**Gallus gallus Uncharacterized protein (BRD3)**

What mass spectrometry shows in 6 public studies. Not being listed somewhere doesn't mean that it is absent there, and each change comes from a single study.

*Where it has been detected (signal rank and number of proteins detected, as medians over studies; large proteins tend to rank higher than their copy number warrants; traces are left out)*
bursa of Fabricius (Gallus gallus with Reticuloendotheliosis virus); #1700 of 5600 (1 study)
chondrogenic micromass culture; #2000 of 5900 (1 study)
midbrain; #3500 of 5800 (1 study)
DT40 cells; #3600 of 6100 (1 study)
brain; #3700 of 6300 (1 study)

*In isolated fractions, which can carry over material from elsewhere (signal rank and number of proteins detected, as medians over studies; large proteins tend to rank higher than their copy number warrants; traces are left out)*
DT40 cells, chromatin; #1600 of 5700 (1 study)

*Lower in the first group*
day 15 vs day 1 of chondrogenic culture, in chondrogenic micromass cultures from chicken embryonic limb bud chondroprogenitor cells: 2.2x (n=3)
day 6 vs day 1 of chondrogenic culture, in chondrogenic micromass cultures from chicken embryonic limb bud chondroprogenitor cells: 2x (n=3)